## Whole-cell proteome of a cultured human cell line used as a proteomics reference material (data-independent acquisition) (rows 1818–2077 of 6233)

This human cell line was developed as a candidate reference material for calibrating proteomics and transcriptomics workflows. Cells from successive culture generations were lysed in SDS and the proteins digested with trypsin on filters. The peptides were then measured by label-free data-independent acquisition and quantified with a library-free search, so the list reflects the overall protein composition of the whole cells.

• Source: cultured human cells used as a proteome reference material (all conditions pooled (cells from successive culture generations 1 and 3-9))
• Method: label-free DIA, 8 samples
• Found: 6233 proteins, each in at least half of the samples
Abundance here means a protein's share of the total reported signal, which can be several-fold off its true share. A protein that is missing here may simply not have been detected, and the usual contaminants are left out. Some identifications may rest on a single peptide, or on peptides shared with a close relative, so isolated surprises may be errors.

rank,gene_name,description,share (ppm)
1818,INF2,Inverted formin-2,81
1819,NDUFS1,"NADH-ubiquinone oxidoreductase 75 kDa subunit, mitochondrial",81
1820,C11orf98,Uncharacterized protein C11orf98,80
1821,DYNC1LI2,Cytoplasmic dynein 1 light intermediate chain 2,80
1822,PAPSS2,Bifunctional 3'-phosphoadenosine 5'-phosphosulfate synthase 2,80
1823,GSN,Gelsolin,80
1824,CARM1,Histone-arginine methyltransferase CARM1,80
1825,NCBP2,Nuclear cap-binding protein subunit 2,80
1826,TMEM65,Transmembrane protein 65,80
1827,FLOT2,Flotillin-2,80
1828,NT5C2,Cytosolic purine 5'-nucleotidase,80
1829,GNE,Bifunctional UDP-N-acetylglucosamine 2-epimerase/N-acetylmannosamine kinase,80
1830,SNX5,Sorting nexin-5,80
1831,HSD17B11,Estradiol 17-beta-dehydrogenase 11,80
1832,SEC16A,Protein transport protein Sec16A,79
1833,RIC8A,Chaperone Ric-8A,79
1834,TSNAX,Translin-associated protein X,79
1835,GULP1,PTB domain-containing engulfment adapter protein 1,79
1836,ACOT1,Acyl-coenzyme A thioesterase 1,79
1837,SH3GLB1,Endophilin-B1,79
1838,MAPRE2,Microtubule-associated protein RP/EB family member 2,79
1839,SEC63,Translocation protein SEC63 homolog,79
1840,DPYSL3,Dihydropyrimidinase-related protein 3,79
1841,ADH1C,Alcohol dehydrogenase 1C,79
1842,TBL3,Transducin beta-like protein 3,78
1843,ENTPD5,Nucleoside diphosphate phosphatase ENTPD5,78
1844,ACBD5,Acyl-CoA-binding domain-containing protein 5,78
1845,CYCS,Cytochrome c,78
1846,THOC6,THO complex subunit 6,78
1847,LAMTOR1,Ragulator complex protein LAMTOR1,78
1848,RRM1,Ribonucleoside-diphosphate reductase large subunit,78
1849,POLR1E,DNA-directed RNA polymerase I subunit RPA49,78
1850,GSTA1,Glutathione S-transferase A1,78
1851,NES,Nestin,78
1852,DCTN1,Dynactin subunit 1,78
1853,CD47,Leukocyte surface antigen CD47,78
1854,RAMAC,RNA guanine-N7 methyltransferase activating subunit,78
1855,CHMP2B,Charged multivesicular body protein 2b,78
1856,RRP1,Ribosomal RNA processing protein 1 homolog A,78
1857,BCAT2,"Branched-chain-amino-acid aminotransferase, mitochondrial",78
1858,GGPS1,Geranylgeranyl pyrophosphate synthase,78
1859,ACIN1,Apoptotic chromatin condensation inducer in the nucleus,78
1860,TAPBP,Tapasin,78
1861,TTC1,Tetratricopeptide repeat protein 1,78
1862,MIA3,Transport and Golgi organization protein 1 homolog,78
1863,CENPV,Centromere protein V,78
1864,MEPCE,7SK snRNA methylphosphate capping enzyme,78
1865,PCBP3,Poly(rC)-binding protein 3,78
1866,RRAS2,Ras-related protein R-Ras2,77
1867,GNAQ,Guanine nucleotide-binding protein G(q) subunit alpha,77
1868,ZYX,Zyxin,77
1869,MCU,"Calcium uniporter protein, mitochondrial",77
1870,STK39,STE20/SPS1-related proline-alanine-rich protein kinase,77
1871,SEC24C,Protein transport protein Sec24C,77
1872,LPCAT3,Lysophospholipid acyltransferase 5,77
1873,PYGM,"Glycogen phosphorylase, muscle form",77
1874,LYPLAL1,Lysophospholipase-like protein 1,77
1875,NDUFB4,NADH dehydrogenase [ubiquinone] 1 beta subcomplex subunit 4,77
1876,PRPSAP2,Phosphoribosyl pyrophosphate synthase-associated protein 2,77
1877,PTRH2,"Peptidyl-tRNA hydrolase 2, mitochondrial",77
1878,MRPS28,Small ribosomal subunit protein bS1m,77
1879,PGM5,Phosphoglucomutase-like protein 5,77
1880,SCYL1,N-terminal kinase-like protein,77
1881,IDH3G,"Isocitrate dehydrogenase [NAD] subunit gamma, mitochondrial",77
1882,LMCD1,LIM and cysteine-rich domains protein 1,77
1883,MCCC2,"Methylcrotonoyl-CoA carboxylase beta chain, mitochondrial",76
1884,MAOB,Amine oxidase [flavin-containing] B,76
1885,TMED2,Transmembrane emp24 domain-containing protein 2,76
1886,CCDC47,PAT complex subunit CCDC47,76
1887,AP3S1,AP-3 complex subunit sigma-1,76
1888,CHLSN,Protein cholesin,76
1889,ATP6V0C,V-type proton ATPase 16 kDa proteolipid subunit c,76
1890,SLK,STE20-like serine/threonine-protein kinase,76
1891,YARS2,"Tyrosine--tRNA ligase, mitochondrial",76
1892,PRKACA,cAMP-dependent protein kinase catalytic subunit alpha,76
1893,CASK,Peripheral plasma membrane protein CASK,76
1894,RRP9,U3 small nucleolar RNA-interacting protein 2,76
1895,NUP85,Nuclear pore complex protein Nup85,76
1896,BPNT2,"Golgi-resident adenosine 3',5'-bisphosphate 3'-phosphatase",76
1897,PAK1,Serine/threonine-protein kinase PAK 1,76
1898,SRSF10,Serine/arginine-rich splicing factor 10,76
1899,DHX30,ATP-dependent RNA helicase DHX30,76
1900,GPKOW,G-patch domain and KOW motifs-containing protein,76
1901,LAS1L,Ribosomal biogenesis protein LAS1L,75
1902,PPIF,"Peptidyl-prolyl cis-trans isomerase F, mitochondrial",75
1903,NOSIP,Nitric oxide synthase-interacting protein,75
1904,BPNT1,"3'(2'),5'-bisphosphate nucleotidase 1",75
1905,PDE12,"2',5'-phosphodiesterase 12",75
1906,LUC7L3,Luc7-like protein 3,75
1907,NSA2,Ribosome biogenesis protein NSA2 homolog,75
1908,TBL1XR1,F-box-like/WD repeat-containing protein TBL1XR1,75
1909,NOP10,H/ACA ribonucleoprotein complex subunit 3,75
1910,XPO7,Exportin-7,75
1911,DDX41,Probable ATP-dependent RNA helicase DDX41,75
1912,GATD3,"Glutamine amidotransferase-like class 1 domain-containing protein 3, mitochondrial",75
1913,OAS1,2'-5'-oligoadenylate synthase 1,75
1914,THUMPD1,THUMP domain-containing protein 1,75
1915,UQCR10,Cytochrome b-c1 complex subunit 9,75
1916,IKBIP,Inhibitor of nuclear factor kappa-B kinase-interacting protein,75
1917,RPRD1B,Regulation of nuclear pre-mRNA domain-containing protein 1B,75
1918,ARHGEF2,Rho guanine nucleotide exchange factor 2,75
1919,SLC6A6,Sodium- and chloride-dependent taurine transporter,75
1920,CD151,CD151 antigen,75
1921,MRPL9,Large ribosomal subunit protein bL9m,74
1922,PPP1R21,Protein phosphatase 1 regulatory subunit 21,74
1923,UBA6,Ubiquitin-like modifier-activating enzyme 6,74
1924,SEC23IP,SEC23-interacting protein,74
1925,MTPN,Myotrophin,74
1926,SMARCC1,SWI/SNF complex subunit SMARCC1,74
1927,TUT7,Terminal uridylyltransferase 7,74
1928,DPP3,Dipeptidyl peptidase 3,74
1929,MRPL23,Large ribosomal subunit protein uL23m,74
1930,LRRC47,Leucine-rich repeat-containing protein 47,74
1931,PAWR,PRKC apoptosis WT1 regulator protein,74
1932,NDUFB6,NADH dehydrogenase [ubiquinone] 1 beta subcomplex subunit 6,74
1933,OCIAD1,OCIA domain-containing protein 1,74
1934,LACTB,"Serine beta-lactamase-like protein LACTB, mitochondrial",74
1935,FAF2,FAS-associated factor 2,74
1936,VSIG1,V-set and immunoglobulin domain-containing protein 1,74
1937,AKR7A2,Aflatoxin B1 aldehyde reductase member 2,74
1938,PSMD10,26S proteasome non-ATPase regulatory subunit 10,74
1939,G6PC3,Glucose-6-phosphatase 3,74
1940,CLNS1A,Methylosome subunit pICln,74
1941,MAP2K1,Dual specificity mitogen-activated protein kinase kinase 1,74
1942,IPO9,Importin-9,74
1943,CHMP4C,Charged multivesicular body protein 4c,74
1944,DDX27,Probable ATP-dependent RNA helicase DDX27,74
1945,VAMP3,Vesicle-associated membrane protein 3,74
1946,EMC7,Endoplasmic reticulum membrane protein complex subunit 7,74
1947,CUL3,Cullin-3,73
1948,USP9Y,Ubiquitin carboxyl-terminal hydrolase 9Y,73
1949,EMC3,ER membrane protein complex subunit 3,73
1950,AP3B1,AP-3 complex subunit beta-1,73
1951,SMAD2,Mothers against decapentaplegic homolog 2,73
1952,UCK2,Uridine-cytidine kinase 2,73
1953,NUCB1,Nucleobindin-1,73
1954,ASL,Argininosuccinate lyase,73
1955,BCL2L13,Bcl-2-like protein 13,73
1956,LAMTOR3,Ragulator complex protein LAMTOR3,73
1957,UCKL1,Uridine-cytidine kinase-like 1,73
1958,CSRP1,Cysteine and glycine-rich protein 1,73
1959,BAZ1B,Tyrosine-protein kinase BAZ1B,73
1960,EEA1,Early endosome antigen 1,73
1961,GNG10,Guanine nucleotide-binding protein G(I)/G(S)/G(O) subunit gamma-10,73
1962,SNRNP40,U5 small nuclear ribonucleoprotein 40 kDa protein,72
1963,MRPL41,Large ribosomal subunit protein mL41,72
1964,SF3B4,Splicing factor 3B subunit 4,72
1965,SLX9,Ribosome biogenesis protein SLX9 homolog,72
1966,TRAM1,Translocating chain-associated membrane protein 1,72
1967,RANBP2,E3 SUMO-protein ligase RanBP2,72
1968,DPM3,Dolichol-phosphate mannosyltransferase subunit 3,72
1969,MORF4L2,Mortality factor 4-like protein 2,72
1970,CCAR1,Cell division cycle and apoptosis regulator protein 1,72
1971,ZMPSTE24,CAAX prenyl protease 1 homolog,72
1972,AP1G1,AP-1 complex subunit gamma-1,72
1973,ABCC1,Multidrug resistance-associated protein 1,72
1974,PKP3,Plakophilin-3,72
1975,FAHD1,"Oxaloacetate tautomerase FAHD1, mitochondrial",72
1976,SLC30A7,Zinc transporter 7,72
1977,FOXK1,Forkhead box protein K1,72
1978,TSFM,"Elongation factor Ts, mitochondrial",72
1979,ELOVL5,Very long chain fatty acid elongase 5,72
1980,ACTR1B,Beta-centractin,72
1981,QTRT1,Queuine tRNA-ribosyltransferase catalytic subunit 1,72
1982,YIPF4,Protein YIPF4,72
1983,RO60,RNA-binding protein RO60,72
1984,NDUFAB1,"Acyl carrier protein, mitochondrial",71
1985,UTP4,U3 small nucleolar RNA-associated protein 4 homolog,71
1986,PPP2R5D,Serine/threonine-protein phosphatase 2A 56 kDa regulatory subunit delta isoform,71
1987,PFDN1,Prefoldin subunit 1,71
1988,MPDU1,Mannose-P-dolichol utilization defect 1 protein,71
1989,STAM,Signal transducing adapter molecule 1,71
1990,CDH2,Cadherin-2,71
1991,NIFK,MKI67 FHA domain-interacting nucleolar phosphoprotein,71
1992,SLC44A1,Choline transporter-like protein 1,71
1993,ARL6IP1,ADP-ribosylation factor-like protein 6-interacting protein 1,71
1994,LAD1,Ladinin-1,71
1995,UBXN4,UBX domain-containing protein 4,71
1996,SQLE,Squalene monooxygenase,71
1997,ATP6AP2,Renin receptor,71
1998,DDX54,ATP-dependent RNA helicase DDX54,71
1999,UBE2Q1,Ubiquitin-conjugating enzyme E2 Q1,71
2000,CSTF1,Cleavage stimulation factor subunit 1,71
2001,IGF2BP2,Insulin-like growth factor 2 mRNA-binding protein 2,71
2002,MTHFS,5-formyltetrahydrofolate cyclo-ligase,71
2003,MRRF,"Ribosome-recycling factor, mitochondrial",71
2004,PLXNA1,Plexin-A1,71
2005,GTF3C5,General transcription factor 3C polypeptide 5,71
2006,UBA3,NEDD8-activating enzyme E1 catalytic subunit,70
2007,FAM3C,Protein FAM3C,70
2008,PDS5A,Sister chromatid cohesion protein PDS5 homolog A,70
2009,TM4SF1,Transmembrane 4 L6 family member 1,70
2010,ARMC10,Armadillo repeat-containing protein 10,70
2011,CCDC124,Coiled-coil domain-containing protein 124,70
2012,PSMG1,Proteasome assembly chaperone 1,70
2013,CDC123,Translation initiation factor eIF2 assembly protein,70
2014,RRP12,RRP12-like protein,70
2015,ABHD10,"Palmitoyl-protein thioesterase ABHD10, mitochondrial",70
2016,SNAPIN,SNARE-associated protein Snapin,70
2017,QPRT,Nicotinate-nucleotide pyrophosphorylase [carboxylating],70
2018,CHD1L,Chromodomain-helicase-DNA-binding protein 1-like,70
2019,SCRIB,Protein scribble homolog,70
2020,HDGFL2,Hepatoma-derived growth factor-related protein 2,70
2021,AGTRAP,Type-1 angiotensin II receptor-associated protein,70
2022,SNX9,Sorting nexin-9,70
2023,PCNP,PEST proteolytic signal-containing nuclear protein,70
2024,CEPT1,Choline/ethanolaminephosphotransferase 1,70
2025,TK1,"Thymidine kinase, cytosolic",69
2026,SAP30BP,SAP30-binding protein,69
2027,COASY,Bifunctional coenzyme A synthase,69
2028,CLDN4,Claudin-4,69
2029,TRMT10C,tRNA methyltransferase 10 homolog C,69
2030,FKBP5,Peptidyl-prolyl cis-trans isomerase FKBP5,69
2031,SRPK2,SRSF protein kinase 2,69
2032,TMED4,Transmembrane emp24 domain-containing protein 4,69
2033,EXOSC4,Exosome complex component RRP41,69
2034,ABCG2,Broad substrate specificity ATP-binding cassette transporter ABCG2,69
2035,ATP6V1G1,V-type proton ATPase subunit G 1,69
2036,RALA,Ras-related protein Ral-A,69
2037,PICALM,Phosphatidylinositol-binding clathrin assembly protein,69
2038,SUMO1,Small ubiquitin-related modifier 1,69
2039,CCDC6,Coiled-coil domain-containing protein 6,69
2040,UPP1,Uridine phosphorylase 1,69
2041,UBE2Z,Ubiquitin-conjugating enzyme E2 Z,69
2042,PDCD4,Programmed cell death protein 4,69
2043,MRE11,Double-strand break repair protein MRE11,69
2044,RPAP3,RNA polymerase II-associated protein 3,69
2045,RSU1,Ras suppressor protein 1,68
2046,AHR,Aryl hydrocarbon receptor,68
2047,NLN,"Neurolysin, mitochondrial",68
2048,MSH2,DNA mismatch repair protein Msh2,68
2049,HEATR3,HEAT repeat-containing protein 3,68
2050,ESD,S-formylglutathione hydrolase,68
2051,YTHDF2,YTH domain-containing family protein 2,68
2052,NUBP2,Cytosolic Fe-S cluster assembly factor NUBP2,68
2053,AP2A2,AP-2 complex subunit alpha-2,68
2054,RNMT,mRNA cap guanine-N(7) methyltransferase,68
2055,GADD45GIP1,Large ribosomal subunit protein mL64,68
2056,CSK,Tyrosine-protein kinase CSK,68
2057,MRPS26,Small ribosomal subunit protein mS26,68
2058,ZFR,Zinc finger RNA-binding protein,68
2059,RBM10,RNA-binding protein 10,68
2060,MTMR2,"Phosphatidylinositol-3,5-bisphosphate 3-phosphatase MTMR2",68
2061,MAPK14,Mitogen-activated protein kinase 14,68
2062,BLOC1S2,Biogenesis of lysosome-related organelles complex 1 subunit 2,68
2063,NMI,N-myc-interactor,68
2064,COX6C,Cytochrome c oxidase subunit 6C,68
2065,DLG3,Disks large homolog 3,68
2066,CLIP2,CAP-Gly domain-containing linker protein 2,68
2067,NUDT19,Acyl-coenzyme A diphosphatase NUDT19,68
2068,GOLT1B,Vesicle transport protein GOT1B,67
2069,ACSS2,"Acetyl-coenzyme A synthetase, cytoplasmic",67
2070,DERA,Deoxyribose-phosphate aldolase,67
2071,RBBP9,Serine hydrolase RBBP9,67
2072,DUSP23,Dual specificity protein phosphatase 23,67
2073,DPY19L1,Protein C-mannosyl-transferase DPY19L1,67
2074,TPX2,Targeting protein for Xklp2,67
2075,SULT1A1,Sulfotransferase 1A1,67
2076,TMEM41B,Transmembrane protein 41B,67
2077,DDAH2,Putative hydrolase DDAH2,67